Guanine nucleotide binding protein (G protein), alpha inhibiting activity polypeptide 2 (gnai2b), Danio rerio

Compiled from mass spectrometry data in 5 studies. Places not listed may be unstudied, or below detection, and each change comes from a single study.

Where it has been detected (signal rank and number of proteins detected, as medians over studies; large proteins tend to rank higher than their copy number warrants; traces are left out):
telencephalon — #370 of 700 (1 study)
PAC2 cells — #1200 of 6400 (1 study)
tectum and habenula — #430 of 720 (1 study)
larva — #2200 of 6000 (1 study)
eye — #1800 of 2700 (1 study)
larval trunk — #3500 of 6800 (1 study)

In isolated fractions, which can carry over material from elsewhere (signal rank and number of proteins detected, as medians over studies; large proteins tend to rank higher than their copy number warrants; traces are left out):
retina photoreceptors, outer segments — #260 of 1000 (1 study)